== Rab33a (Ras-related protein Rab-33A), Mus musculus [P97950] ==

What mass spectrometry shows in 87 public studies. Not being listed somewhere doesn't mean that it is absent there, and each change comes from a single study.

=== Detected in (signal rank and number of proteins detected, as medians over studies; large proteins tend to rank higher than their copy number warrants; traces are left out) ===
  cortex — rank 1800 of 6700 (1 study)
  primary neurons — rank 2400 of 9200 (1 study)
  nucleus accumbens — rank 2200 of 5400 (1 study)
  corpus callosum — rank 2200 of 5100 (2 studies, 890 to 3500)
  prefrontal cortex — rank 2500 of 6200 (3 studies, 2100 to 2900)
  cortical neurons — rank 2400 of 5500 (7 studies, 1500 to 3300)
  thalamus — rank 3100 of 8800 (1 study)
  cerebellum — rank 2700 of 6600 (5 studies, 2600 to 4100)
  cultured hippocampal neurons — rank 2300 of 4400 (1 study)
  midbrain — rank 2600 of 5100 (1 study)
  brain — rank 2900 of 6100 (21 studies, middle half 2600 to 3400)
  hippocampus — rank 3000 of 6000 (19 studies, middle half 2300 to 3300)
  striatum — rank 3100 of 6100 (6 studies, 2300 to 3600)
  hippocampal neurons — rank 3400 of 7300 (2 studies, 3000 to 3800)
  cerebral cortex — rank 3300 of 6700 (8 studies, middle half 2800 to 3600)
  hypothalamus — rank 3400 of 7100 (3 studies, 3100 to 4400)
  cortical neurons (Mus musculus with West Nile virus) — rank 2900 of 4800 (1 study)
  brainstem — rank 3100 of 5000 (2 studies, 2300 to 4000)
  retina — rank 4400 of 7500 (2 studies, 4200 to 4500)
  embryo head — rank 4600 of 7400 (1 study)
  kidney — rank 5500 of 9000 (2 studies, 4700 to 6200)
  liver — rank 6400 of 11000 (1 study)

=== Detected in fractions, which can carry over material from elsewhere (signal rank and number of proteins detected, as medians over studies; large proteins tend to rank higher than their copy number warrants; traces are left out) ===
  bone marrow, membranes — rank 390 of 8900 (1 study)
  cortical neuron neurites, neurites — rank 940 of 4500 (1 study)
  cortical neuron soma, soma — rank 1700 of 5800 (1 study)

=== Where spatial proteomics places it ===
  plasma membrane — cortical neurons

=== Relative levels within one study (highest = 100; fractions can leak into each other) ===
  brain 100, kidney 29, liver 27
  brain 100

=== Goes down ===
  Rbm20 P635L knock-in vs wild type [NP-40 soluble fraction of left ventricles of 14-17 week old mice]: 1.7x (n=6)
  Rbm20 R636Q knock-in vs wild type [NP-40 soluble fraction of left ventricles of 14-17 week old mice]: 1.7x (n=6)
  4F mini-oocytes (day 21) vs in vivo fully grown oocytes [oocyte-like cells (mini-oocytes) induced in culture from mouse embryonic stem cells vs fully grown oocytes collected from ovaries of mice]: quantified only in In vivo oocytes (n=3)
  8F mini-oocytes (day 21) vs in vivo fully grown oocytes [oocyte-like cells (mini-oocytes) induced in culture from mouse embryonic stem cells vs fully grown oocytes collected from ovaries of mice]: quantified only in In vivo oocytes (n=3)

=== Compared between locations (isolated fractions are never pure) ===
  kidney vs brain [Mus musculus]: 3.5x lower (n=2)
  liver vs brain [Mus musculus]: 3.7x lower (n=2)
  nucleus vs whole cell input [mouse neural stem cells]: 1.6x lower (n=4)

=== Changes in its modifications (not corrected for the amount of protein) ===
  S226 phosphorylation (P97950): pilocarpine-induced status epilepticus vs mock treatment, both 4 h after, diazepam given to both [hippocampus of adult male C57BL/6N mice]: 1.4x higher (n=4)